Mus musculus Pacs2 (Phosphofurin acidic cluster sorting protein 2)

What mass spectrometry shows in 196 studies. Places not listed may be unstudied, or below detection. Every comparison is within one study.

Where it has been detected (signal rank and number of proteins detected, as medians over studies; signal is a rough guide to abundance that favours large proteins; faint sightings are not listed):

  nucleus accumbens: no. 1100 of 5400 (1 study)
  hippocampal neurons: no. 1600 of 8000 (1 study)
  thalamus: no. 2100 of 8800 (1 study)
  IMG microglial cells: no. 2200 of 8100 (1 study)
  sciatic nerve: no. 2000 of 6400 (5 studies, 1400 to 2500)
  olfactory bulb: no. 1800 of 5200 (2 studies, 1200 to 2400)
  podocytes: no. 2300 of 7400 (1 study)
  midbrain: no. 1900 of 5100 (1 study)
  macrophages: no. 2100 of 5500 (2 studies, 560 to 3700)
  lens fiber cells: no. 1400 of 2300 (1 study)
  embryo head: no. 2500 of 7400 (1 study)
  striatum: no. 2300 of 5700 (7 studies, 960 to 3000)
  C2C12 cells: no. 2700 of 7200 (1 study)
  skeletal muscle: no. 2500 of 6100 (2 studies, 2400 to 2600)
  corpus callosum: no. 2300 of 5100 (2 studies, 1600 to 2900)
  lung fibroblasts: no. 2700 of 7100 (1 study)
  ventral tegmental area: no. 1900 of 3200 (1 study)
  cortico-hippocampal neurons: no. 2000 of 3800 (1 study)
  kidney glomerulus: no. 3200 of 8800 (1 study)
  gonadal adipose tissue: no. 2800 of 6400 (1 study)
  dorsal root ganglion: no. 3100 of 7900 (3 studies, 2700 to 3500)
  brain: no. 2700 of 6000 (27 studies, middle half 2200 to 3100)
  subcutaneous white adipose tissue: no. 2800 of 6100 (1 study)
  lens: no. 2000 of 3100 (2 studies, 1800 to 2200)
  mini-oocytes: no. 2800 of 6000 (1 study)
  cerebral cortex: no. 3000 of 6800 (7 studies, 2600 to 4000)
  testis: no. 3100 of 7200 (5 studies, 2600 to 3900)
  hypothalamus: no. 2900 of 6200 (4 studies, 1200 to 4300)
  cerebellum: no. 3000 of 6600 (5 studies, 1300 to 3800)
  cortical neurons (Mus musculus with West Nile virus): no. 2600 of 4800 (1 study)
  quadriceps muscle: no. 2600 of 4700 (2 studies, 1600 to 3600)
  distal colon: no. 3000 of 6000 (1 study)
  forebrain: no. 3300 of 7600 (1 study)
  spinal cord: no. 2200 of 3300 (5 studies, 910 to 2300)
  ileum: no. 3000 of 6100 (1 study)
  hippocampus: no. 3000 of 5900 (18 studies, middle half 2500 to 3300)
  brain endothelial cells: no. 3400 of 7200 (1 study)
  retina: no. 3100 of 6100 (5 studies, 1900 to 4000)
  cortical astrocytes: no. 3200 of 6500 (1 study)
  bone marrow: no. 3500 of 7600 (2 studies, 2700 to 4400)
  kidney: no. 3400 of 6900 (4 studies, 2900 to 4400)
  glomeruli: no. 4100 of 9700 (1 study)
  primary neurons: no. 4000 of 9200 (1 study)
  neural retina: no. 3300 of 6200 (2 studies, 3200 to 3400)
  inhibitory forebrain neurons: no. 2600 of 3800 (1 study)
  embryonic cerebral cortex: no. 3400 of 6200 (2 studies, 3300 to 3400)
  cortical neurons: no. 3200 of 5500 (7 studies, 2000 to 3400)
  lung: no. 3700 of 7400 (8 studies, middle half 3500 to 4400)
  MutuDC cells: no. 3500 of 6400 (1 study)
  C2C12 myotubes: no. 3300 of 5300 (2 studies, 2500 to 4000)
  neocortex: no. 3200 of 5100 (1 study)
  subcutaneous adipose tissue: no. 4200 of 8700 (1 study)
  astrocytes: no. 3600 of 6400 (2 studies, 3500 to 3700)
  visceral adipose tissue: no. 4200 of 8700 (1 study)
  spleen: no. 3700 of 6600 (3 studies, 2500 to 5600)
  late 2-cell embryo: no. 3300 of 5200 (2 studies, 3200 to 3400)
  cultured microglia: no. 3800 of 7000 (1 study)
  cortex: no. 3700 of 6700 (1 study)
  spinal cord macrophages: no. 4200 of 8400 (1 study)
  liver: no. 3600 of 6100 (10 studies, middle half 2700 to 4500)
  proximal colon: no. 3600 of 5900 (1 study)
  microglia: no. 3800 of 6600 (6 studies, 1800 to 6600)
  bone marrow-derived macrophages: no. 3800 of 6300 (6 studies, 3200 to 4100)
  embryonic fibroblasts: no. 4200 of 7800 (2 studies, 3800 to 4600)
  late 1-cell embryo: no. 3500 of 5200 (2 studies, 3300 to 3700)
  large intestine: no. 4100 of 7300 (1 study)
  round spermatids: no. 3500 of 5200 (1 study)
  left atrium: no. 3600 of 5500 (1 study)
  glomerulus: no. 3900 of 6300 (3 studies, 2600 to 4700)
  diaphragm: no. 3800 of 6100 (1 study)
  stomach: no. 4200 of 7100 (1 study)
  prefrontal cortex: no. 4000 of 6300 (2 studies, 3600 to 4300)
  mast cells: no. 4100 of 6600 (1 study)
  brown adipose tissue: no. 4600 of 7900 (1 study)
  thoracic aorta: no. 4700 of 7900 (1 study)
  adipose tissue: no. 4200 of 6500 (1 study)
  pancreatic islets: no. 4900 of 8500 (2 studies, 4200 to 5500)
  MIN6 cells: no. 4800 of 8300 (1 study)
  fibroblasts: no. 4800 of 7900 (1 study)
  ML-1 cells: no. 4600 of 7100 (1 study)
  B16-F10 cells: no. 4700 of 7400 (1 study)
  gonadal white adipocytes: no. 4900 of 7600 (1 study)
  hepatocytes: no. 4700 of 7100 (2 studies, 4200 to 5300)
  spinal cord stem cell cultures: no. 5400 of 7700 (1 study)
  BV-2 cells: no. 5600 of 8100 (1 study)
  colon: no. 6200 of 8800 (1 study)

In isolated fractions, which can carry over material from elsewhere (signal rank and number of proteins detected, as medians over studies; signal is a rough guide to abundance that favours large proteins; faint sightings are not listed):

  striatum, synaptosomes: no. 2200 of 7800 (1 study)

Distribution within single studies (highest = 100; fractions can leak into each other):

  brain 100, kidney 44, liver 40
  cultured microglia 100, microglia 96, BV-2 cells 27
  brain 100, kidney 53, liver 47
  brain 100, lung 46, spleen 46, subcutaneous white adipose tissue 44, down to liver 18
  sciatic nerve 100, dorsal spinal cord 90, dorsal root ganglion 48, paw skin 10

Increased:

  50 nM rapamycin (40 h) vs DMSO in control cells — mouse EPP2 pancreatic cancer cells with doxycycline-induced Cas9 — 1.6x (n=5)
  50 nM rapamycin (40 h) vs DMSO in Ctu1 knockout cells — mouse EPP2 pancreatic cancer cells with doxycycline-induced Cas9 — 2x (n=5)
  50 nM rapamycin (40 h) vs DMSO in Elp3 knockout cells — mouse EPP2 pancreatic cancer cells with doxycycline-induced Cas9 — 1.8x (n=5)
  late 1-cell embryo vs MII oocyte — mouse oocytes and preimplantation embryos — 1.5x (n=3)
  4F mini-oocytes (day 21) vs in vivo fully grown oocytes — oocyte-like cells (mini-oocytes) induced in culture from mouse embryonic stem cells vs fully grown oocytes collected from ovaries of mice — 2.5x (n=3)
  P0 vs E17 — neocortex lysate of CD-1 mice — 1.5x (n=3)
  round spermatids vs late diplotene spermatocytes — sorted male germ cells from mouse testis — 2.4x (n=3)
  zygotene vs leptotene spermatocytes — sorted male germ cells from mouse testis — 1.7x (n=3)

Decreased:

  LPS + IL-4 stimulation vs naive — primary B cells from mouse lymph nodes, activated in culture — quantified only in naive (n=3)
  TLR9 ligand added vs none, in wild-type B cells stimulated with anti-IgM and anti-CD40 — splenic CD23+ B cells from mice, purified and stimulated in vitro — 1.8x (n=4)
  TLR9 ligand added vs none, in Rock1 knockout B cells stimulated with anti-IgM and anti-CD40 — splenic CD23+ B cells from mice, purified and stimulated in vitro — 1.8x (n=4)
  wild-type C. rodentium-attached cells (6 dpi) vs uninfected — EpCAM+ colonic epithelial cells sorted from distal colon of C57BL/6 mice — 1.5x (n=3)
  CRM12 C. rodentium-attached cells (6 dpi) vs uninfected — EpCAM+ colonic epithelial cells sorted from distal colon of C57BL/6 mice — 1.8x (n=3)
  CYLD-deficient vs wild-type, day 3 of reprogramming — mouse embryonic fibroblasts and early iPSC colonies during reprogramming with Yamanaka factors — 2.5x (n=3)
  heterozygous Chchd10 mutant knock-in vs wild type — heart tissue of mice — 1.6x (n=4)
  LPS (24 h) vs untreated, in Kdm5b knockout cells — immortalized adult-derived mouse microglial (IMG) cells — 1.8x (n=3)
  p62 T352A knock-in vs p62 wild type, both with hepatocyte Atg7 knockout — cytoplasmic fraction of livers from 3-month-old C57BL/6 mice — 3x
  450 mOsm/l medium vs 350 mOsm/l control, both at 37 °C — quiescent primary lung fibroblasts from mice, grown to confluence in culture — 1.3x (n=2)
  IL-4 vs untreated — cultured primary mouse mast cells — 1.8x (n=4)
  postnatal day 15 vs day 10 — oocytes isolated from mouse ovaries — 4.8x (n=6)
  siRNA knockdown vs negative control siRNA — cultured NG2-positive pericytes from mouse skin — 1.6x (n=3)
  early diplotene vs late pachytene spermatocytes — sorted male germ cells from mouse testis — 2.4x (n=3)
  Mov10l1 conditional knockout vs littermate control — testes of adult mice — 6.2x (n=5)

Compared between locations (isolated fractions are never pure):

  isolated brain endothelial cells vs full brain tissue — Mus musculus — 2.8x lower (n=4)
  dorsal spinal cord vs dorsal root ganglia — Mus musculus — 1.9x higher (n=6)
  kidney vs brain — Mus musculus — 2.3x lower (n=2)
  kidney vs brain — Mus musculus — 1.9x lower (n=2)
  left atrium vs left ventricle — heart tissue of mice — 2.8x higher (n=3)
  liver vs brain — Mus musculus — 2.5x lower (n=2)
  liver vs brain — Mus musculus — 2.1x lower (n=2)
  lung vs liver, ZT10 — Mus musculus nuclear extract — 2.6x higher (n=3)
  nucleus vs cytosol — mouse neural stem cells — 2x lower (n=4)

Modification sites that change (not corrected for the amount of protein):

  S313 phosphorylation (Q3V3Q7): Ybx1 shRNA knockdown vs non-targeting shRNA — mouse Ba/F3 pro-B cells expressing JAK2 V617F — 2.6x higher (n=4)
  S319 phosphorylation (Q3V3Q7): insulin (100 nM, 10 min) vs no insulin, in control cells — mouse 3T3-L1 adipocytes differentiated in culture — 1.8x higher (n=6)
  S319 phosphorylation (Q3V3Q7): chronic insulin vs untreated, both insulin-stimulated — mouse 3T3-L1 adipocytes differentiated in culture — 1.6x lower (n=4)
  S319 phosphorylation (Q3V3Q7): enalapril and metoprolol vs saline, in sham-operated mice — left ventricle tissue of adult mice — 2.2x lower (n=6)
  S319 phosphorylation (Q3V3Q7): 450 mOsm/l medium vs 350 mOsm/l control, both at 37 °C — quiescent primary lung fibroblasts from mice, grown to confluence in culture — 1.4x higher (n=2)
  S387 phosphorylation (Q3V3Q7): Dp1Tyb (three Dyrk1a copies) vs Dp1Tyb with Dyrk1a reduced to two copies — embryonic hearts of E13.5 mice — 1.4x higher (n=5)
  S387 phosphorylation (Q3V3Q7): day 3 vs day 1 after plating, Erk1 R84H — mouse NIH3T3 cell clones stably expressing human Erk1 — 4.1x lower (n=3)
  S387 phosphorylation (Q3V3Q7): BVD-523 vs no inhibitor, Erk1 R84S, day 3 — mouse NIH3T3 cell clones stably expressing human Erk1 — 3.4x lower (n=3)
  S424 phosphorylation (Q3V3Q7): JAK2 V617F vs wild-type JAK2, both untreated — mouse Ba/F3 pro-B cells expressing JAK2 — 2.1x lower (n=4)
  S424 phosphorylation (Q3V3Q7): Ybx1 shRNA knockdown vs non-targeting shRNA — mouse Ba/F3 pro-B cells expressing JAK2 V617F — 2.2x lower (n=4)
  S454 phosphorylation (UID25425): 1 Gy X-rays vs unirradiated, 5 min after irradiation — mouse IB10 embryonic stem cells — 1.8x higher (n=6)
  S665 phosphorylation (Q3V3Q7): 32 °C vs 37 °C, both in 350 mOsm/l medium — quiescent primary lung fibroblasts from mice, grown to confluence in culture — 1.5x higher (n=2)